== RAC serine/threonine-protein kinase (Akt), Drosophila melanogaster ==

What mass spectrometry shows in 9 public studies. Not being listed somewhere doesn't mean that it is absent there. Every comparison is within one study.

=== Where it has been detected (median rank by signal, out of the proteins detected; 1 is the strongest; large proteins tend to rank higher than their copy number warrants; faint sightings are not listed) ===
* prepupa | no. 870 of 6900 (1 study)
* preblastoderm embryo extract | no. 740 of 2500 (1 study)
* S2R+ cells | no. 1200 of 4200 (1 study)
* testis | no. 2300 of 5700 (1 study)
* head | no. 2900 of 5800 (2 studies, 2800 to 2900)
* larva | no. 3000 of 5100 (2 studies, 2900 to 3000)

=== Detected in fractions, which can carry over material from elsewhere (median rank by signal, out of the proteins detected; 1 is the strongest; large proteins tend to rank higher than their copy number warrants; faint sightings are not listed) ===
* S2 cells, lipid droplets | no. 790 of 4100 (1 study)
* L2-4 cells, cytoplasm | no. 950 of 3300 (1 study)